Escherichia coli Homoserine kinase (thrB)

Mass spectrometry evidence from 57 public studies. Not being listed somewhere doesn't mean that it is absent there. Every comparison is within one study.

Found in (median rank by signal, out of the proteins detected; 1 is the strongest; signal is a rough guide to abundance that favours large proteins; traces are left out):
- cultured cells (Escherichia coli with Escherichia phage hildybeyeler) — rank 860 of 2400 (1 study)
- cultured cells — rank 780 of 1900 (50 studies, middle half 530 to 1200)
- cultured cells (Escherichia coli with Escherichia virus T7) — rank 1200 of 2700 (1 study)
- biofilm (Proteus mirabilis with Escherichia coli) — rank 3300 of 5300 (1 study)

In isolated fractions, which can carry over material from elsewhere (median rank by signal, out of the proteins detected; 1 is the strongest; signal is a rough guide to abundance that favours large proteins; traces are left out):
- cultured cells, soluble fraction — rank 260 of 2100 (1 study)
- cultured cells, protein aggregates — rank 470 of 2400 (1 study)
- cultured cells, insoluble fraction — rank 480 of 2100 (1 study)
- culture medium (Escherichia phage lambda with Escherichia coli) — rank 420 of 1500 (1 study)

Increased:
- aerobic vs anaerobic growth, wild type — Escherichia coli K-12 MG1655 cells grown in MOPS glucose minimal medium — 2.7-fold (n=3)
- early stationary phase vs exponential phase — Escherichia coli K-12 DH5α cells grown in M9LB medium — 1.6-fold (n=3)
- K4M* strain vs K4e parental strain, during mevalonate production — engineered formatotrophic Escherichia coli K4 strains carrying the mevalonate pathway plasmid — 2.1-fold (n=4)
- evolved K4Me1 vs K4e parental strain, during mevalonate production — engineered formatotrophic Escherichia coli K4 strains carrying the mevalonate pathway plasmid — 1.7-fold (n=4)
- 0.05 mM IPTG vs no IPTG, phaB plasmid — engineered E. coli strain MX203 cultures — 1.9-fold (n=3)
- 0.5 mM IPTG vs no IPTG, phaB plasmid — engineered E. coli strain MX203 cultures — 2.1-fold (n=3)

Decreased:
- ssrA deletion vs wild type, mid-log in LB — Escherichia coli MG1655 cultures — 1.7-fold (n=3)
- norvaline added vs no addition, editing-deficient IleRS with clpB deletion — Escherichia coli K-12 cells — 1.7-fold (n=4)
- 90 min outgrowth vs stationary phase (0 min) — Escherichia coli K-12 cells growing in LB — 4.1-fold (n=2)
- relA spoT double mutant vs wild type — Escherichia coli MG1655 cultures grown to mid-log phase — 6.4-fold (n=3)
- exponential phase vs lag phase — Escherichia coli K-12 DH5α cells grown in M9LB medium — 2.2-fold (n=3)
- exponential phase vs lag phase — OOPS interphase (protein-RNA adducts) from UV-cross-linked Escherichia coli K-12 DH5α cells grown in M9LB medium — 1.5-fold (n=3)
- sdsR deletion vs wild type — Escherichia coli K-12 MG1655 cells grown in Gutnick minimal medium and nitrogen-starved for 24 h — 2.3-fold (n=3)
- nitroxoline-resistant mutant M1 vs wild type — Escherichia coli ATCC 25922 grown to early stationary phase in Mueller-Hinton broth — 2.3-fold (n=4)
- nitroxoline-resistant mutant M10 vs wild type — Escherichia coli ATCC 25922 grown to early stationary phase in Mueller-Hinton broth — 4.4-fold (n=4)
- tusA deletion vs wild type — Escherichia coli BW25113 cells grown anaerobically in LB with nitrate — 3.9-fold (n=3)
- mnmA deletion vs wild type — Escherichia coli BW25113 cells grown anaerobically in LB with nitrate — 3.3-fold (n=3)
- 0.95 mM glyphosate from start (chronic) vs vehicle control — Escherichia coli K-12 MG1655 cultures in minimal medium — 1.7-fold (n=3)
- corramycin (0.125x MIC) vs DMSO — Escherichia coli ATCC 25922 cells grown in LB to early stationary phase — 2.7-fold (n=4)
- argR deletion vs wild type, both in glucose — Escherichia coli BW25113 cells grown in M9 minimal medium — 1.8-fold (n=3)
- argR deletion vs wild type, both in glucose plus L-arginine — Escherichia coli BW25113 cells grown in M9 minimal medium — 1.9-fold (n=3)
- glucose plus casamino acids vs glucose only, wild type — Escherichia coli BW25113 cells grown in M9 minimal medium — 5.2-fold (n=3)
- glucose plus casamino acids vs glucose only, argR deletion — Escherichia coli BW25113 cells grown in M9 minimal medium — 3.5-fold (n=3)
- glucose plus casamino acids vs glucose only, strain LY177 — Escherichia coli cells grown in M9 minimal medium — 4.2-fold (n=3)
- Resc4 expression vs natural metC expression — soluble fraction of E. coli delta metC cells grown in minimal medium to stationary phase — 1.7-fold (n=3)